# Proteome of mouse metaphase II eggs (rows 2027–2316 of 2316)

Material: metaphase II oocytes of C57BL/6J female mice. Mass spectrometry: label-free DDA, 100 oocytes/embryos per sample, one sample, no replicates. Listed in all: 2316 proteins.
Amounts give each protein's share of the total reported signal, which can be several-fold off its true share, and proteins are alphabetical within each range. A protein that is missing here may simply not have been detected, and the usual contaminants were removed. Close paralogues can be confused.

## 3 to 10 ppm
  Abcb9, ABC-type oligopeptide transporter ABCB9
  Abhd16a, Phosphatidylserine lipase ABHD16A
  Abi1, Abl interactor 1
  Acss2, Acetyl-coenzyme A synthetase, cytoplasmic
  Agpat3, 1-acyl-sn-glycerol-3-phosphate acyltransferase gamma
  Aida, Axin interactor, dorsalization-associated protein
  Alyref/Alyref2, THO complex subunit 4
  Ampd2, AMP deaminase 2
  Angel1, Protein angel homolog 1
  Ap2a2, AP-2 complex subunit alpha-2
  Ap3s1, AP-3 complex subunit sigma-1
  Api5, Apoptosis inhibitor 5
  Arhgap28, Rho GTPase-activating protein 28
  Armc6, Armadillo repeat-containing protein 6
  Armc8, Armadillo repeat-containing protein 8
  Atp8a1, Phospholipid-transporting ATPase IA
  Aurkc, Aurora kinase C
  Aven, Cell death regulator Aven
  B3glct, Beta-1,3-glucosyltransferase
  Blvra, Biliverdin reductase A
  Capns1, Calpain small subunit 1
  Ccdc186, Coiled-coil domain-containing protein 186
  Cetn3, Centrin-3
  Cherp, Calcium homeostasis endoplasmic reticulum protein
  Ckap2, Cytoskeleton-associated protein 2
  Clcn7, H(+)/Cl(-) exchange transporter 7
  Clptm1l, Lipid scramblase CLPTM1L
  Cluh, Clustered mitochondria protein homolog
  Cnpy3, Protein canopy homolog 3
  Cog2, Conserved oligomeric Golgi complex subunit 2
  Cog3, Conserved oligomeric Golgi complex subunit 3
  Coprs, Coordinator of PRMT5 and differentiation stimulator
  Coq6, Ubiquinone biosynthesis monooxygenase COQ6, mitochondrial
  Cpox, Oxygen-dependent coproporphyrinogen-III oxidase, mitochondrial
  Crlf3, Cytokine receptor-like factor 3
  Crot, Peroxisomal carnitine O-octanoyltransferase
  Ctnna2, Catenin alpha-2
  Cyfip1, Cytoplasmic FMR1-interacting protein 1
  Cyp20a1, Cytochrome P450 20A1
  Dennd11, DENN domain-containing protein 11
  Dgke, Diacylglycerol kinase epsilon
  Dtd2, D-aminoacyl-tRNA deacylase 2
  Dusp14, Dual specificity protein phosphatase 14
  Edf1, Endothelial differentiation-related factor 1
  Emc2, ER membrane protein complex subunit 2
  Entpd1, Ectonucleoside triphosphate diphosphohydrolase 1
  Epb41l3, Band 4.1-like protein 3
  Eri3, ERI1 exoribonuclease 3
  Erlin1, Erlin-1
  Espl1, Separin
  Exosc7, Exosome complex exonuclease RRP42
  Fnta, Protein farnesyltransferase/geranylgeranyltransferase type-1 subunit alpha
  Fntb, Protein farnesyltransferase subunit beta
  Fut8, Alpha-(1,6)-fucosyltransferase
  Gart, Trifunctional purine biosynthetic protein adenosine-3
  Gcdh, Glutaryl-CoA dehydrogenase, mitochondrial
  Gins4, DNA replication complex GINS protein SLD5
  Gmppa, Mannose-1-phosphate guanylyltransferase regulatory subunit alpha
  Gpatch11, G patch domain-containing protein 11
  Gpn1, GPN-loop GTPase 1
  Gpr107, Protein GPR107
  Gss, Glutathione synthetase
  Gsto1, Glutathione S-transferase omega-1
  Gtpbp1, GTP-binding protein 1
  Gxylt1, Glucoside xylosyltransferase 1
  Haus1, HAUS augmin-like complex subunit 1
  Haus4, HAUS augmin-like complex subunit 4
  Haus5, HAUS augmin-like complex subunit 5
  Hgsnat, Heparan-alpha-glucosaminide N-acetyltransferase
  Hmgcl, Hydroxymethylglutaryl-CoA lyase, mitochondrial
  Itfg1, T-cell immunomodulatory protein
  Itpk1, Inositol-tetrakisphosphate 1-kinase
  Kdm6a, Lysine-specific demethylase 6A
  Kpna4, Importin subunit alpha-3
  Lig1, DNA ligase 1
  Lipt2, Octanoyl-[acyl-carrier-protein]:protein N-octanoyltransferase LIPT2, mitochondrial
  Lmf1, Lipase maturation factor 1
  Lnpk, Endoplasmic reticulum junction formation protein lunapark
  Luc7l2, Putative RNA-binding protein Luc7-like 2
  M6pr, Cation-dependent mannose-6-phosphate receptor
  Map4k5, Mitogen-activated protein kinase kinase kinase kinase 5
  Mbd3, Methyl-CpG-binding domain protein 3
  Mcu, Calcium uniporter protein, mitochondrial
  Med21, Mediator of RNA polymerase II transcription subunit 21
  Med28, Mediator of RNA polymerase II transcription subunit 28
  Mest, Mesoderm-specific transcript protein
  Mri1, Methylthioribose-1-phosphate isomerase
  Mrps27, Small ribosomal subunit protein mS27
  Mthfd2, Bifunctional methylenetetrahydrofolate dehydrogenase/cyclohydrolase, mitochondrial
  Mtmr3, Phosphatidylinositol-3,5-bisphosphate 3-phosphatase MTMR3
  Mtnd5, NADH-ubiquinone oxidoreductase chain 5
  Nek3, Serine/threonine-protein kinase Nek3
  Nit1, Deaminated glutathione amidase
  Nmral1, NmrA-like family domain-containing protein 1
  Nudt19, Acyl-coenzyme A diphosphatase NUDT19
  Nuf2, Kinetochore protein Nuf2
  Nup214, Nuclear pore complex protein Nup214
  Oard1, ADP-ribose glycohydrolase OARD1
  Osbpl10, Oxysterol-binding protein-related protein 10
  Otulin, Ubiquitin thioesterase otulin
  Paat, ATPase PAAT
  Pcbp3, Poly(rC)-binding protein 3
  Pcnp, PEST proteolytic signal-containing nuclear protein
  Pcyox1l, Prenylcysteine oxidase 1-like
  Pla2g12a, Group XIIA secretory phospholipase A2
  Pmpca, Mitochondrial-processing peptidase subunit alpha
  Pnpla6, Patatin-like phospholipase domain-containing protein 6
  Pnpo, Pyridoxine-5'-phosphate oxidase
  Pold1, DNA polymerase delta catalytic subunit
  Prpf31, U4/U6 small nuclear ribonucleoprotein Prp31
  Prpf40a, Pre-mRNA-processing factor 40 homolog A
  Psmg4, Proteasome assembly chaperone 4
  Ptpn1, Tyrosine-protein phosphatase non-receptor type 1
  Ptrh2, Peptidyl-tRNA hydrolase 2, mitochondrial
  Q9CYI0, Protein Njmu-R1
  Rab35, Ras-related protein Rab-35
  Ranbp2, E3 SUMO-protein ligase RanBP2
  Ranbp9, Ran-binding protein 9
  Rbm26, RNA-binding protein 26
  Rchy1, RING finger and CHY zinc finger domain-containing protein 1
  Rdh14, Retinol dehydrogenase 14
  Reep6, Receptor expression-enhancing protein 6
  Rfc2, Replication factor C subunit 2
  Rfc3, Replication factor C subunit 3
  Rfc5, Replication factor C subunit 5
  Rnf123, E3 ubiquitin-protein ligase RNF123
  Rps6kb2, Ribosomal protein S6 kinase beta-2
  Rsc1a1, Regulatory solute carrier protein family 1 member 1
  Scoc, Short coiled-coil protein
  Scrn3, Secernin-3
  Sdf2, Stromal cell-derived factor 2
  Sec14l2, SEC14-like protein 2
  Selenoo, Protein adenylyltransferase SelO, mitochondrial
  Sf3a3, Splicing factor 3A subunit 3
  Sgpl1, Sphingosine-1-phosphate lyase 1
  Sgsm1, Small G protein signaling modulator 1
  Slc25a17, Peroxisomal membrane protein PMP34
  Slc25a22, Mitochondrial glutamate carrier 1
  Slc30a9, Proton-coupled zinc antiporter SLC30A9, mitochondrial
  Slc7a2, Cationic amino acid transporter 2
  Slirp, SRA stem-loop-interacting RNA-binding protein, mitochondrial
  Smg8, Nonsense-mediated mRNA decay factor SMG8
  Snap47, Synaptosomal-associated protein 47
  Snx15, Sorting nexin-15
  Snx16, Sorting nexin-16
  Spag7, Sperm-associated antigen 7
  Spc25, Kinetochore protein Spc25
  Ssh3, Protein phosphatase Slingshot homolog 3
  Ssu72, RNA polymerase II subunit A C-terminal domain phosphatase SSU72
  Stmn2, Stathmin-2
  Tamm41, Phosphatidate cytidylyltransferase, mitochondrial
  Tbc1d10b, TBC1 domain family member 10B
  Tbce, Tubulin-specific chaperone E
  Tcn2, Transcobalamin-2
  Tdrd3, Tudor domain-containing protein 3
  Tdrd5, Tudor domain-containing protein 5
  Them4, Acyl-coenzyme A thioesterase THEM4
  Thg1l, Probable tRNA(His) guanylyltransferase
  Timm23, Mitochondrial import inner membrane translocase subunit Tim23
  Tjp1, Tight junction protein 1
  Tlr13, Toll-like receptor 13
  Tmem106c, Transmembrane protein 106C
  Tmem126a, Transmembrane protein 126A
  Tmem143, Transmembrane protein 143
  Tmem87a, Transmembrane protein 87A
  Tmod3, Tropomodulin-3
  Tomm6, Mitochondrial import receptor subunit TOM6 homolog
  Tor1aip1, Torsin-1A-interacting protein 1
  Tpr, Nucleoprotein TPR
  Uap1l1, UDP-N-acetylhexosamine pyrophosphorylase-like protein 1
  Ubap2l, Ubiquitin-associated protein 2-like
  Ubash3b, Ubiquitin-associated and SH3 domain-containing protein B
  Ube2j1, Ubiquitin-conjugating enzyme E2 J1
  Ubr3, E3 ubiquitin-protein ligase UBR3
  Vipas39, Spermatogenesis-defective protein 39 homolog
  Vps13c, Intermembrane lipid transfer protein VPS13C
  Vps25, Vacuolar protein-sorting-associated protein 25
  Wasl, Actin nucleation-promoting factor WASL
  Wdr13, WD repeat-containing protein 13
  Xpo5, Exportin-5
  Xrcc4, DNA repair protein XRCC4
  Zbtb18, Zinc finger and BTB domain-containing protein 18
  Zcchc8, Zinc finger CCHC domain-containing protein 8

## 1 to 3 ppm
  Actn3, Alpha-actinin-3
  Adck2, Uncharacterized aarF domain-containing protein kinase 2
  Ago3, Protein argonaute-3
  Alg8, Dolichyl pyrophosphate Glc1Man9GlcNAc2 alpha-1,3-glucosyltransferase
  Armh3, Armadillo-like helical domain-containing protein 3
  Atpaf1, ATP synthase mitochondrial F1 complex assembly factor 1
  Bcas2, Pre-mRNA-splicing factor SPF27
  Bud31, Protein BUD31 homolog
  Ccnb1, G2/mitotic-specific cyclin-B1
  Ccnt2, Cyclin-T2
  Cdk2/Cdk3, Cyclin-dependent kinase 2
  Cdt1, DNA replication factor Cdt1
  Cfap36, Cilia- and flagella-associated protein 36
  Ctbs, Di-N-acetylchitobiase
  Dhx29, ATP-dependent RNA helicase DHX29
  Dnlz, DNL-type zinc finger protein
  Eif4g3, Eukaryotic translation initiation factor 4 gamma 3
  Ensa, Alpha-endosulfine
  Fbxo22, F-box only protein 22
  Flcn, Folliculin
  Gamt, Guanidinoacetate N-methyltransferase
  Ghdc, GH3 domain-containing protein
  Gkap1, G kinase-anchoring protein 1
  Gosr1, Golgi SNAP receptor complex member 1
  Hdac2, Histone deacetylase 2
  Kifc1, Kinesin-like protein KIFC1
  Lama2, Laminin subunit alpha-2
  Limk2, LIM domain kinase 2
  Lpcat4, Lysophospholipid acyltransferase LPCAT4
  Lrrc8e, Volume-regulated anion channel subunit LRRC8E
  Madd, MAP kinase-activating death domain protein
  Mccc1, Methylcrotonoyl-CoA carboxylase subunit alpha, mitochondrial
  Mcm3ap, Germinal-center associated nuclear protein
  Mctp2, Multiple C2 and transmembrane domain-containing protein 2
  Med17, Mediator of RNA polymerase II transcription subunit 17
  Metap1, Methionine aminopeptidase 1
  Minpp1, Multiple inositol polyphosphate phosphatase 1
  Mis12, Protein MIS12 homolog
  Mrpl37, Large ribosomal subunit protein mL37
  Mrpl40, Large ribosomal subunit protein mL40
  Mrps33, Small ribosomal subunit protein mS33
  Mtnd4, NADH-ubiquinone oxidoreductase chain 4
  Naaa, N-acylethanolamine-hydrolyzing acid amidase
  Ncbp2, Nuclear cap-binding protein subunit 2
  Nde1/Ndel1, Nuclear distribution protein nudE homolog 1
  Nmd3, 60S ribosomal export protein NMD3
  Nubp2, Cytosolic Fe-S cluster assembly factor NUBP2
  Nudt16l1, Tudor-interacting repair regulator protein
  Nusap1, Nucleolar and spindle-associated protein 1
  Paf1, RNA polymerase II-associated factor 1 homolog
  Pcgf6, Polycomb group RING finger protein 6
  Pde6d, Retinal rod rhodopsin-sensitive cGMP 3',5'-cyclic phosphodiesterase subunit delta
  Phf1, PHD finger protein 1
  Ppp4r2, Serine/threonine-protein phosphatase 4 regulatory subunit 2
  Rims3, Regulating synaptic membrane exocytosis protein 3
  Rpap1, RNA polymerase II-associated protein 1
  Sbf1, Myotubularin-related protein 5
  Scyl3, Protein-associating with the carboxyl-terminal domain of ezrin
  Sf3a2, Splicing factor 3A subunit 2
  Ska1, SKA complex subunit 1
  Slc12a6/Slc12a4, Solute carrier family 12 member 6
  Snx6, Sorting nexin-6
  Snx8, Sorting nexin-8
  Stx6, Syntaxin-6
  Suclg2, Succinate--CoA ligase [GDP-forming] subunit beta, mitochondrial
  Szrd1, SUZ RNA-binding domain-containing
  Taf10, Transcription initiation factor TFIID subunit 10
  Tbrg4, FAST kinase domain-containing protein 4
  Thrap3, Thyroid hormone receptor-associated protein 3
  Trappc9, Trafficking protein particle complex subunit 9
  Trmt1, tRNA (guanine(26)-N(2))-dimethyltransferase
  Tsc2, Tuberin
  Ttc17, Tetratricopeptide repeat protein 17
  Ttc27, Tetratricopeptide repeat protein 27
  Tubgcp2, Gamma-tubulin complex component 2
  Upf2, Regulator of nonsense transcripts 2
  Usp48, Ubiquitin carboxyl-terminal hydrolase 48
  Vps39, Vam6/Vps39-like protein
  Vwa8, von Willebrand factor A domain-containing protein 8
  Washc5, WASH complex subunit 5
  Wfdc3, WAP four-disulfide core domain protein 3
  Ythdc2, 3'-5' RNA helicase YTHDC2

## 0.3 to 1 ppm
  Comtd1, Catechol O-methyltransferase domain-containing protein 1
  Dmxl2, DmX-like protein 2
  Exd2, Exonuclease 3'-5' domain-containing protein 2
  Fanci, Fanconi anemia group I protein homolog
  Flot1, Flotillin-1
  Fnip1, Folliculin-interacting protein 1
  Git1, ARF GTPase-activating protein GIT1
  Gmnn, Geminin
  Lamc2, Laminin subunit gamma-2
  Maco1, Macoilin
  Med23, Mediator of RNA polymerase II transcription subunit 23
  Nsmce3, Non-structural maintenance of chromosomes element 3 homolog
  Nudt14, Uridine diphosphate glucose pyrophosphatase NUDT14
  Pik3cb, Phosphatidylinositol 4,5-bisphosphate 3-kinase catalytic subunit beta isoform
  Pold2, DNA polymerase delta subunit 2
  Pomgnt2, Protein O-linked-mannose beta-1,4-N-acetylglucosaminyltransferase 2
  Ppp3r1, Calcineurin subunit B type 1
  Resf1, Retroelement silencing factor 1
  Shq1, Protein SHQ1 homolog
  Styk1, Tyrosine-protein kinase STYK1
  Vkorc1l1, Vitamin K epoxide reductase complex subunit 1-like protein 1

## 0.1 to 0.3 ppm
  Eya3, Protein phosphatase EYA3
  Ints12, Integrator complex subunit 12
  Kdelr2/Kdelr1, ER lumen protein-retaining receptor 2
  Thumpd3, tRNA (guanine(6)-N(2))-methyltransferase THUMP3